Heart metabolites of rats from a line bred for low running capacity

Rats were selectively bred over many generations for low or high intrinsic treadmill running endurance, and the low-capacity line has a shorter lifespan. This page covers whole hearts from the low-capacity runner line, which the study links to poorer cardiomyocyte mitochondrial function and less reliance on fat as fuel. Polar and small lipid metabolites were measured by gas chromatography–time-of-flight mass spectrometry after derivatization.

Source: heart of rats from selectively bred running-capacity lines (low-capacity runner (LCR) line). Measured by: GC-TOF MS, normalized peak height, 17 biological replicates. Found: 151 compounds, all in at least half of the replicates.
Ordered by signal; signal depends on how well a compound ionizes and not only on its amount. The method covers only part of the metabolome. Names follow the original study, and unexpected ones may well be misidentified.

• Pyroglutamic acid
• Creatinine
• Taurine
• Lactic acid
• Phosphate
• Glutamic acid
• Cholesterol
• Stearic acid
• Urea
• Glutamine
• Inosine
• Alanine
• Glucose 6-phosphate
• Aspartic acid
• Leucine
• Pyrophosphate
• Hypoxanthine
• Glycerol
• Serine
• Nicotinamide
• Palmitic acid
• Glycerol 3-phosphate
• myo-Inositol
• Lysine
• Glycine
• Glucose 1-phosphate
• Phosphoethanolamine
• Isoleucine
• Valine
• Tyrosine
• Fructose 6-phosphate
• Ornithine
• Threonine
• Fumaric acid
• Malic acid
• Phenylalanine
• AMP
• Ethanolamine
• Benzoic acid
• Pelargonic acid
• Methionine
• Tryptophan
• Uracil
• Maltose
• Arachidonic acid
• Xanthine
• Cystine
• 1,5-Anhydroglucitol
• alpha-Tocopherol
• Proline
• Phosphoenolpyruvic acid
• 3-Hydroxybutyric acid
• Dehydroascorbic acid
• 2,5-Dihydroxypyrazine
• Adenosine
• Lauric acid
• Citrulline
• 3-Phosphoglyceric acid
• Ribose
• Asparagine
• 2-Ketoisocaproic acid
• Methionine sulfoxide
• Adenine
• Ribulose 5-phosphate
• Inositol 4-phosphate
• MG 18:1
• Fructose
• Citric acid
• Galactose 6-phosphate
• Linoleic acid
• 2-Hydroxybutyric acid
• 6-Phosphogluconic acid
• Pseudouridine
• Pantothenic acid
• Fructose 1-phosphate
• Gentiobiose
• beta-Sitosterol
• Glycerol bisphosphate
• Heptadecanoic acid
• Glycerol 2-phosphate
• Threonic acid
• Glutathione
• Arabitol
• Glycyl-Tyrosine or Linolenic acid or Hydroxylamine
• Uric acid
• Hydroxycarbamic acid
• Allantoic acid
• Thymidine
• Arachidic acid
• Cysteine
• Succinic acid
• Myristic acid
• Glyceric acid
• Lyxitol
• Squalene
• Maltotriose
• Xylitol
• Ribitol
• Levoglucosan
• Adipic acid
• Parabanic acid
• Cytosine
• Oleic acid
• Aminomalonic acid
• UDP-N-acetylglucosamine
• Ribose 5-phosphate
• Guanosine
• Uridine
• 4-Hydroxybutyric acid
• 2-Aminobutyric acid
• CMP
• beta-Alanine
• Galactonic acid
• Capric acid
• 2-Hydroxyglutaric acid
• 2-Hydroxyvaleric acid
• Azelaic acid
• Isothreonic acid
• 1,2,4-Benzenetriol
• Quinic acid
• Indole-3-propionic acid
• Dodecanol
• MG 18:0
• Sucrose
• 2-Oxoglutaric acid
• UDP-glucuronic acid
• Oleamide
• Erythritol
• 5-Aminovaleric acid
• Thymine
• Palmitoleic acid
• Pinitol
• 4-Hydroxybenzoic acid
• Ascorbic acid
• Hydroxyproline
• 4-Aminobutyric acid
• Ribonic acid
• 2-Deoxytetronic acid
• Caffeic acid
• Erythrono-1,4-lactone
• Indole-3-lactic acid
• Cholic acid
• Indole-3-acetic acid
• 2-Aminoadipic acid
• Indoxyl sulfate
• Glutaric acid
• Pipecolic acid
• Gondoic acid
• Xanthosine
• 1-Kestose
• Sophorose

Taurine and creatinine rank near the top, as expected for heart muscle, which holds large pools of taurine and of creatine (which converts partly to creatinine during sample processing). Pyroglutamic acid is inflated in this method because glutamine and glutamate cyclize to it during derivatization. Glycolytic intermediates such as glucose 6-phosphate and lactate sit alongside free fatty acids like stearic and palmitic acid.